## PUMY Pseudouridine-5'-phosphate glycosidase, Arabidopsis thaliana

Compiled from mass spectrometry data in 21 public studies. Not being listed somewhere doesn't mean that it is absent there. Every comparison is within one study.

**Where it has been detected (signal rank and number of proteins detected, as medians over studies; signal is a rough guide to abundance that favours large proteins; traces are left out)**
- cell suspension culture [rank 730 of 4800 (1 study)]
- cultured cells [rank 1100 of 3500 (3 studies, 740 to 1300)]
- embryo [rank 920 of 1900 (1 study)]
- root [rank 2300 of 6600 (5 studies, 1600 to 3200)]
- seed [rank 2700 of 7800 (1 study)]
- shoot [rank 2700 of 5200 (4 studies, 320 to 3700)]
- leaf [rank 2300 of 3500 (2 studies, 1800 to 2700)]
- seedling [rank 2900 of 5700 (6 studies, 1700 to 4000)]
- whole plant [rank 3700 of 7700 (2 studies, 2800 to 4700)]

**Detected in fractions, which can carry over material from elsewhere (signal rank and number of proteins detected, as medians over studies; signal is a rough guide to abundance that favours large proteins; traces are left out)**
- cell suspension culture, soluble fraction [rank 840 of 6000 (1 study)]

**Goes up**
- nitrogen starvation vs control with nitrogen, in atg5 knockout [Arabidopsis thaliana plants]: 1.8-fold (n=4)
- nitrogen starvation vs control with nitrogen, in atg7 knockout [Arabidopsis thaliana plants]: 1.6-fold (n=4)